**Homo sapiens SACS, Sacsin (entries 1 to 219 of 438)**

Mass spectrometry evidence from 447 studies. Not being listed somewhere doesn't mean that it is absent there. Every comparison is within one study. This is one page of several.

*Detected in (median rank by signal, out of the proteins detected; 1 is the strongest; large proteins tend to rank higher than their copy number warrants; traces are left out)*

iPSC-derived neural cells — rank 90 of 8300 (1 study)
GSC456 glioblastoma stem cells — rank 240 of 7000 (1 study)
D283 Med cells — rank 280 of 9600 (1 study)
TIG-3 cells — rank 270 of 6700 (1 study)
iPSC-derived neuronal cells — rank 310 of 7600 (1 study)
fibroblasts (Homo sapiens with Murine respirovirus) — rank 310 of 7300 (1 study)
iPSC-derived astrocytes (Homo sapiens with JC polyomavirus) — rank 330 of 7600 (1 study)
mesangial cells — rank 350 of 6800 (1 study)
fibroblasts — rank 370 of 7000 (2 studies, 300 to 440)
LM2 cells — rank 450 of 7400 (1 study)
renal proximal tubular epithelial cells — rank 510 of 7500 (1 study)
renal proximal tubular epithelial cells (Homo sapiens with BK polyomavirus) — rank 510 of 7500 (1 study)
soleus muscle — rank 480 of 5800 (1 study)
osteosarcoma cells — rank 530 of 7100 (1 study)
THP-1 macrophages (Homo sapiens with Vaccinia virus) — rank 580 of 7200 (1 study)
MRC-5 cells (Homo sapiens with Simian adenovirus Y25 with Severe acute respiratory syndrome coronavirus 2) — rank 520 of 5900 (1 study)
kidney tubular epithelial cells — rank 730 of 9200 (1 study)
embryoid bodies — rank 650 of 7200 (1 study)
HFFF2 cells — rank 640 of 6700 (1 study)
NALM-6 cells — rank 810 of 8100 (1 study)
foreskin fibroblasts — rank 810 of 7200 (1 study)
giant cell tumor of bone cells — rank 830 of 7000 (1 study)
1BR3-hTERT cells — rank 870 of 7400 (1 study)
prefrontal cortex — rank 950 of 8500 (1 study)
embryonic stem cells — rank 1000 of 9000 (3 studies, 970 to 2000)
fibroblasts (Homo sapiens with Human betaherpesvirus 5) — rank 930 of 6900 (1 study)
MEL202 R625G-DEG cells — rank 1000 of 7900 (1 study)
dermal microvascular endothelial cells — rank 1000 of 6500 (1 study)
HT-1080 cells — rank 1300 of 8500 (2 studies, 980 to 1500)
osteoblasts — rank 1200 of 7100 (1 study)
A-498 cells — rank 1300 of 7400 (1 study)
cultured breast cell line — rank 1200 of 6900 (1 study)
KBM-7 cells — rank 1300 of 7500 (1 study)
HFFF-TERT fibroblasts (Homo sapiens with human cytomegalovirus) — rank 1100 of 5800 (1 study)
HFFF-TERT fibroblasts (Homo sapiens with Human betaherpesvirus 5) — rank 1300 of 7000 (2 studies, 650 to 1900)
HFFF-TERT fibroblasts — rank 1300 of 6900 (2 studies, 720 to 1900)
SaOS-2 cells — rank 1400 of 7000 (1 study)
HFFF-TERT fibroblasts (Homo sapiens with Vaccinia virus) — rank 1400 of 6900 (2 studies, 740 to 2000)
differentiated neural progenitor cells — rank 1300 of 5900 (1 study)
cardiac organoids — rank 1200 of 5200 (2 studies, 340 to 2100)
KCNR cells — rank 1600 of 8700 (1 study)
Mast97 cells — rank 1600 of 8700 (1 study)
bone marrow-derived mesenchymal stromal cells — rank 430 of 650 (1 study)
mesenchymal stem cells — rank 1400 of 6900 (2 studies, 510 to 2400)
urothelial cells (Homo sapiens with BK polyomavirus) — rank 1500 of 7500 (1 study)
MAST109 cells — rank 1600 of 8700 (1 study)
SUM159PT cells — rank 1400 of 6000 (4 studies, 1100 to 3600)
urothelial cells — rank 1500 of 7500 (1 study)
VCaP cells — rank 1600 of 7100 (1 study)
HFFF2 cells (Homo sapiens with Human betaherpesvirus 5) — rank 1500 of 6800 (1 study)
iPSC-derived microglia — rank 1500 of 6500 (1 study)
left atrium — rank 1400 of 5300 (1 study)
MRC-5 cells — rank 1400 of 4700 (2 studies, 580 to 2100)
ARPE-19 cells — rank 1700 of 6600 (2 studies, 280 to 3100)
substantia nigra — rank 1500 of 5000 (2 studies, 830 to 2200)
bone marrow mesenchymal stem cells — rank 1600 of 5500 (2 studies, 450 to 2800)
NB1 cells — rank 2000 of 8300 (2 studies, 530 to 3400)
myotubes — rank 990 of 2100 (1 study)
MDA-MB-231-LM2 cells — rank 1600 of 5600 (1 study)
K029A cells — rank 1800 of 6600 (1 study)
LGG275 astrocytoma cells — rank 1600 of 5300 (1 study)
OVSAHO cells — rank 1600 of 5000 (1 study)
CHME3 cells — rank 1400 of 3800 (1 study)
HUVEC — rank 1800 of 6500 (5 studies, 180 to 4700)
JJN-3 cells — rank 2100 of 8400 (1 study)
iPSC-derived astrocytes — rank 1900 of 6800 (4 studies, 1200 to 4000)
bronchial epithelial cells — rank 1400 of 3700 (1 study)
CHP-212 cells — rank 1100 of 1900 (1 study)
1321N1 cells — rank 2500 of 11000 (1 study)
podocytes — rank 1200 of 2400 (1 study)
Hs 578T cells — rank 1900 of 5600 (2 studies, 1300 to 2500)
neuroepithelial stem cells — rank 1400 of 3200 (1 study)
glioma stem cells — rank 2100 of 7000 (3 studies, 2100 to 3000)
WM239A cells — rank 2200 of 7200 (1 study)
diffuse intrinsic pontine glioma cells — rank 1700 of 4100 (1 study)
pluripotent stem cell-derived neurons — rank 1700 of 4100 (1 study)
cholangiocytes — rank 2300 of 7500 (1 study)
lung microvascular endothelial cells — rank 1800 of 4600 (1 study)
glioblastoma cells — rank 2200 of 6800 (4 studies, 1000 to 4300)
induced neurons — rank 2200 of 6700 (4 studies, 1100 to 2800)
low-grade serous ovarian cancer cells — rank 1600 of 3400 (1 study)
A673 cells — rank 2100 of 5900 (2 studies, 730 to 3400)
HAP1 cells — rank 2300 of 7100 (11 studies, middle half 1400 to 3000)
iPSC-derived neurons — rank 2300 of 6900 (5 studies, 1500 to 3900)
GAMG cells — rank 2300 of 7000 (2 studies, 1700 to 2900)
HepG2 cells — rank 2400 of 7500 (6 studies, 1800 to 6700)
midbrain organoids — rank 2200 of 6300 (1 study)
UM-UC-3 cells — rank 2000 of 5200 (1 study)
SH-SY5Y cells — rank 2500 of 7500 (11 studies, middle half 1600 to 3600)
RC-K8 cells — rank 2500 of 7800 (1 study)
Purkinje cells — rank 1700 of 3400 (1 study)
skeletal muscle fibers — rank 1500 of 2800 (2 studies, 1300 to 1800)
right atrium — rank 2100 of 5300 (1 study)
temporal cortex — rank 2100 of 5300 (1 study)
premotor cortex — rank 1800 of 3700 (1 study)
hTERT RPE-1 cells — rank 2500 of 7100 (3 studies, 220 to 3900)
IGROV1 cells — rank 2100 of 5200 (1 study)
CD34+ bone marrow cells — rank 1900 of 4100 (1 study)
RPTEC/TERT1 cells — rank 1900 of 4000 (1 study)
HLE-B3 cells — rank 2000 of 4600 (1 study)
143B cells — rank 2000 of 4500 (1 study)
T-ALL cells — rank 2600 of 7500 (1 study)
bladder cancer cell lines — rank 2100 of 4900 (1 study)
intrahepatic cholangiocarcinoma cell lines — rank 1600 of 2700 (1 study)
patient-derived glioblastoma cells — rank 1900 of 4100 (1 study)
NBL-S cells — rank 1900 of 3900 (1 study)
myoblasts — rank 1400 of 2000 (1 study)
astrocytes — rank 2300 of 5600 (1 study)
A375 cells — rank 2400 of 6100 (11 studies, middle half 1800 to 3100)
SEM cells — rank 2800 of 8100 (1 study)
dental pulp stem cells — rank 2100 of 4400 (1 study)
LNCaP AI cells — rank 2600 of 6700 (1 study)
LP-1 cells — rank 2900 of 8100 (1 study)
melanoma cells — rank 2800 of 7400 (1 study)
SK-OV-3 cells — rank 2300 of 4900 (2 studies, 1700 to 2900)
LUHMES cells — rank 2300 of 4700 (2 studies, 2200 to 2300)
SK-MEL-28 cells — rank 3500 of 11000 (1 study)
BT40 cells — rank 2300 of 4600 (1 study)
lentoid bodies — rank 3100 of 8700 (1 study)
MDA-MB-231 cells — rank 2700 of 6400 (11 studies, middle half 1700 to 3600)
U2OS cells — rank 2700 of 6700 (11 studies, middle half 1300 to 3900)
MIA PaCa-2 cells — rank 2700 of 6500 (2 studies, 2100 to 3400)
PLB-985 cells — rank 2600 of 5900 (1 study)
CA1 region of hippocampus — rank 2500 of 5300 (1 study)
NCI-H929 cells — rank 3200 of 8500 (1 study)
HCT116 cells — rank 2800 of 6700 (16 studies, middle half 2000 to 3700)
NLF cells — rank 2100 of 3600 (1 study)
iPSC-derived endothelial cells — rank 2900 of 6700 (1 study)
293T cells — rank 3000 of 7600 (1 study)
HEK293T cells (Homo sapiens with Severe acute respiratory syndrome coronavirus 2) — rank 2500 of 5200 (1 study)
293T cells (Homo sapiens with Severe acute respiratory syndrome coronavirus 2) — rank 3100 of 7600 (1 study)
fibroblasts (Homo sapiens with human cytomegalovirus) — rank 2900 of 6600 (1 study)
astrocytes (Homo sapiens with Severe acute respiratory syndrome coronavirus 2) — rank 2600 of 5600 (1 study)
LS180 cells — rank 3700 of 11000 (1 study)
HEK293 cells — rank 3000 of 7100 (25 studies, middle half 1700 to 3900)
SKOV3-IP1 cells — rank 2900 of 6300 (1 study)
cerebral cortex — rank 2700 of 5500 (2 studies, 1600 to 3700)
cancer-associated fibroblasts — rank 2900 of 6400 (1 study)
3D bone model — rank 2100 of 3300 (1 study)
Flp-In T-REx 293 cells — rank 3300 of 8300 (1 study)
T2 cells — rank 2500 of 4700 (1 study)
SK-N-SH cells (Homo sapiens with Severe acute respiratory syndrome coronavirus 2) — rank 2500 of 4600 (1 study)
umbilical vein endothelial cells — rank 2800 of 5900 (3 studies, 1700 to 4000)
lymphoma cell lines — rank 3500 of 9100 (1 study)
LX-2 cells — rank 3200 of 7300 (2 studies, 2600 to 3700)
hippocampus — rank 2600 of 5000 (2 studies, 2200 to 3000)
MUTZ-3 cells — rank 2400 of 4200 (1 study)
differentiated neurons — rank 2100 of 3200 (1 study)
HMy2.C1R cells — rank 3300 of 7700 (1 study)
astrocytes (Homo sapiens with Human immunodeficiency virus 1 with Severe acute respiratory syndrome coronavirus 2) — rank 2800 of 5600 (1 study)
brain microvascular endothelial cells — rank 2600 of 4900 (3 studies, 1800 to 5000)
T-REx-293 cells — rank 3200 of 7100 (2 studies, 2600 to 3800)
A549 cells (Homo sapiens with Simian adenovirus Y25 with Severe acute respiratory syndrome coronavirus 2) — rank 3000 of 6400 (1 study)
SNU-423 cells — rank 3100 of 6600 (1 study)
aortic smooth muscle cells — rank 2800 of 5300 (1 study)
cortical organoids — rank 2700 of 4900 (3 studies, 1200 to 2900)
OPM-2 cells — rank 3400 of 8100 (1 study)
SCaBER cells — rank 2800 of 5400 (1 study)
T24 cells — rank 3400 of 7700 (2 studies, 2300 to 4500)
coronary artery smooth muscle cells — rank 2400 of 4000 (1 study)
bone marrow stromal stem cells — rank 2300 of 3700 (1 study)
A375R cells — rank 2900 of 5600 (1 study)
U-87 MG cells — rank 3400 of 7900 (2 studies, 2500 to 4300)
Huh7 cells — rank 3700 of 9200 (2 studies, 3500 to 4000)
DAOY cells — rank 3000 of 5900 (2 studies, 2000 to 3900)
KG-1 cells — rank 3000 of 6000 (1 study)
HEK293 Flp-In cells — rank 3600 of 8400 (1 study)
SCC13 cells — rank 2600 of 4400 (1 study)
induced pluripotent stem cells — rank 3500 of 7800 (10 studies, middle half 2400 to 4500)
KM12L4a cells — rank 2900 of 5600 (1 study)
iPSC-derived dopaminergic neurons — rank 3700 of 8800 (1 study)
cerebral organoids — rank 3100 of 6100 (6 studies, 1500 to 5300)
U-937 cells — rank 3100 of 6100 (4 studies, 1800 to 3600)
Flp-In 293 cells — rank 3500 of 7700 (1 study)
OCI-AML3 cells — rank 2800 of 5100 (2 studies, 2300 to 3300)
dentate gyrus — rank 2800 of 4900 (1 study)
HL-60 cells — rank 3000 of 5700 (3 studies, 2300 to 3300)
iPSC-derived myoblasts — rank 3100 of 5700 (1 study)
Huh7 cells (Homo sapiens with Severe acute respiratory syndrome coronavirus 2) — rank 3500 of 7600 (1 study)
K562 cells — rank 3300 of 6600 (8 studies, middle half 1700 to 3800)
SK-BR-3 cells — rank 3000 of 5600 (1 study)
heart left ventricle — rank 3000 of 5300 (2 studies, 650 to 5300)
dermal fibroblasts — rank 3200 of 5800 (4 studies, 3000 to 5200)
meibomian gland carcinoma cells — rank 2500 of 3800 (1 study)
LNCaP cells — rank 3400 of 6700 (3 studies, 2700 to 6000)
iPSC-derived retinal pigment epithelium — rank 3600 of 7600 (1 study)
TEX cells — rank 3400 of 6800 (1 study)
HFF-1 cells — rank 3600 of 7200 (2 studies, 3000 to 4100)
U1 cells (Homo sapiens with Human immunodeficiency virus 1) — rank 3400 of 6400 (1 study)
MCF7 cells — rank 3400 of 6400 (5 studies, 660 to 4700)
CaOV3 cells — rank 3100 of 5000 (1 study)
NB4 cells — rank 3300 of 6000 (1 study)
A549 cells (Homo sapiens with Influenza A virus) — rank 4100 of 8800 (2 studies, 2400 to 5700)
Merkel cell carcinoma xenograft tumor (Homo sapiens with Mus musculus) — rank 4500 of 11000 (1 study)
U251 cells — rank 3600 of 6600 (2 studies, 3300 to 3900)
brainstem — rank 2800 of 4000 (1 study)
neural progenitor cells — rank 3800 of 7500 (2 studies, 2900 to 4600)
BT-474 cells — rank 3300 of 5600 (1 study)
synovial membrane — rank 3700 of 7000 (1 study)
OCI-AML2 cells — rank 3200 of 5200 (2 studies, 3000 to 3300)
A549 cells (Homo sapiens with Influenza B virus) — rank 3200 of 5300 (1 study)
colon cancer cells — rank 3500 of 6100 (1 study)
PNT1A cells — rank 3200 of 5300 (1 study)
ES-2 cells — rank 3100 of 4800 (1 study)
stem cell-derived cerebral organoids — rank 3300 of 5600 (1 study)
T47D cells — rank 3400 of 5600 (1 study)
HEK293T cells — rank 3800 of 7000 (22 studies, middle half 2700 to 4400)
proximal tubular epithelial cells — rank 3600 of 6400 (1 study)
BE(2)-C cells — rank 3900 of 7400 (1 study)
liver spheroids — rank 3500 of 5900 (1 study)
SK-N-BE(2) cells (Homo sapiens with Human alphaherpesvirus 3) — rank 3400 of 5600 (1 study)
JHOC-5 cells — rank 3800 of 6900 (2 studies, 3000 to 4500)
skin fibroblasts — rank 3200 of 4900 (4 studies, 2400 to 4000)
OV81.2 cells — rank 3900 of 7200 (1 study)
retinal pigment epithelium — rank 3900 of 7100 (1 study)
KG-1a cells — rank 3600 of 6000 (1 study)
MEG-01 cells — rank 4000 of 7400 (1 study)
blood outgrowth endothelial cells — rank 4300 of 8300 (1 study)
MNT-1 cells — rank 3500 of 5800 (2 studies, 2300 to 4800)